## rpmF Large ribosomal subunit protein bL32, Pseudomonas putida

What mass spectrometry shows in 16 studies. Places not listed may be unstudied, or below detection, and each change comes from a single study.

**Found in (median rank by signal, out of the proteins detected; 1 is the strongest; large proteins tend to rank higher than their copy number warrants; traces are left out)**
  cultured cells [rank 330 of 2000 (16 studies, middle half 220 to 410)]

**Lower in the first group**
  Pseudomonas putida KT2440 strain HGL0640 cultured in M9 glucose medium; isoprenol vs no isoprenol: 1.5x (n=3)
  Pseudomonas putida KT2440 wild-type strain cultures; acetate vs glucose as carbon source: 2.6x (n=3)
  Pseudomonas putida KT2440 engineered strain 2595; 24 h vs 8 h in deepwell plates: 1.7x (n=3)
  Pseudomonas putida KT2440 engineered strain 2595; 48 h vs 8 h in deepwell plates: 6.5x (n=3)
  Pseudomonas putida KT2440 engineered strain 2595; 48 h vs 8 h in tubes: 1.7x (n=3)
  Pseudomonas putida KT2440 isoprenol-producing CRISPRi strains; CRISPRi of PP_0812, PP_0815 vs control strain: 1.5x (n=3)
  Pseudomonas putida KT2440 isoprenol-producing CRISPRi strains; CRISPRi of PP_0813, PP_0814 vs control strain: 1.5x (n=3)
  Pseudomonas putida KT2440 isoprenol-producing CRISPRi strains; CRISPRi of PP_0813, PP_0815, PP_1317 vs control strain: 1.8x (n=3)
  Pseudomonas putida KT2440 CRISPRi strains engineered for isoprenol production; CRISPRi PP_0368+PP_0751+PP_0812+PP_0815 vs control strain: 1.9x (n=3)
  Pseudomonas putida KT2440 CRISPRi strains engineered for isoprenol production; CRISPRi PP_0368+PP_0812+PP_0813+PP_0815 vs control strain: 1.6x (n=3)
  Pseudomonas putida KT2440 CRISPRi strains engineered for isoprenol production; CRISPRi PP_0368+PP_0812+PP_0815+PP_2136 vs control strain: 1.7x (n=3)
  Pseudomonas putida KT2440 CRISPRi strains engineered for isoprenol production; CRISPRi PP_0751+PP_0815+PP_4189 vs control strain: 1.7x (n=3); this study has 6 more such comparisons
  Pseudomonas putida KT2440 cells; 50 uM PQQ vs DMSO, start-phase culture: 2.2x (n=4)
  rhamnolipid-producing Pseudomonas putida JAG1 (KT2440 derivative) cells grown in M9 mineral medium; acetate vs glucose as sole carbon source: 1.6x (n=5)